**Bos taurus FAS-associated death domain protein (FADD)**

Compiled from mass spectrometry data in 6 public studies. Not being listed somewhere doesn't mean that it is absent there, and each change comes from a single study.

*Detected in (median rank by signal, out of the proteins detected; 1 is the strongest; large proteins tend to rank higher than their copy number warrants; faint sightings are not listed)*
MDBK cells (Bos taurus with Caprine alphaherpesvirus 1)  no. 1400 of 3100 (1 study)
MDBK cells  no. 1400 of 3100 (1 study)
testis  no. 2100 of 4400 (1 study)
rumen epithelium  no. 1900 of 3000 (1 study)
submandibular gland  no. 2000 of 3100 (1 study)
granulosa cells  no. 2300 of 4100 (1 study)
kidney  no. 3100 of 5200 (1 study)